# STAC3, SH3 and cysteine-rich domain-containing protein 3 in Homo sapiens [Q96MF2]

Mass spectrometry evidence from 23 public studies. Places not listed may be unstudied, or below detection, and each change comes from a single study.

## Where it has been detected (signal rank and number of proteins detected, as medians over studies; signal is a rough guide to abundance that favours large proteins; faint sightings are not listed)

- skeletal muscle fibers  no. 690 of 1900 (6 studies, 370 to 1600)
- type 2 skeletal muscle fibers  no. 800 of 1900 (1 study)
- skeletal muscle  no. 900 of 2300 (12 studies, middle half 660 to 1000)
- type 1 skeletal muscle fibers  no. 930 of 1900 (1 study)
- muscle-tendon tissue  no. 1300 of 3000 (1 study)
- soleus muscle  no. 2600 of 4700 (2 studies, 2000 to 3200)

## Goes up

- differentiation day 1 (24 h) vs proliferating myoblasts (day -1), in immortalized human KM155C25 skeletal muscle satellite cells: 1.7x (n=3)
- differentiation day 2 (48 h) vs proliferating myoblasts (day -1), in immortalized human KM155C25 skeletal muscle satellite cells: 2.8x (n=3)
- differentiation day 3 (72 h) vs proliferating myoblasts (day -1), in immortalized human KM155C25 skeletal muscle satellite cells: 4.5x (n=3)
- differentiation day 4 (96 h) vs proliferating myoblasts (day -1), in immortalized human KM155C25 skeletal muscle satellite cells: 5.3x (n=3)
- IGF1 supplementation vs none, day 3 of differentiation, in primary human myotubes differentiated in culture from skeletal muscle myoblasts in serum-free medium: 2.5x (n=4)
- IGF1 supplementation vs none, day 5 of differentiation, in primary human myotubes differentiated in culture from skeletal muscle myoblasts in serum-free medium: 2.8x (n=4)
- IGF1 supplementation vs none, day 8 of differentiation, in primary human myotubes differentiated in culture from skeletal muscle myoblasts in serum-free medium: 1.8x (n=4)
- IGF1 supplementation vs none, day 9 of differentiation, in primary human myotubes differentiated in culture from skeletal muscle myoblasts in serum-free medium: 3.2x (n=4); this study has 2 more such comparisons

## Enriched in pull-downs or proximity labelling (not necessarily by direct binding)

- LNA phosphorothioate SSO pull-down vs beads alone, in streptavidin bead pull-downs from lysates of differentiated human KM571 muscle cells: quantified only in LNA SSO (n=3)
- 2'MOE phosphorothioate SSO pull-down vs beads alone, in streptavidin bead pull-downs from lysates of differentiated human KM571 muscle cells: quantified only in 2'MOE SSO (n=3)
- tcDNA phosphorothioate SSO pull-down vs beads alone, in streptavidin bead pull-downs from lysates of differentiated human KM571 muscle cells: quantified only in tcDNA SSO (n=3)
- tcDNA TSB-C1 pull-down vs beads alone, in streptavidin bead pull-downs from lysates of differentiated human KM571 muscle cells: quantified only in tcDNA TSB-C1 (n=3)
- tcDNA TSB-T3 pull-down vs beads alone, in streptavidin bead pull-downs from lysates of differentiated human KM571 muscle cells: quantified only in tcDNA TSB-T3 (n=3)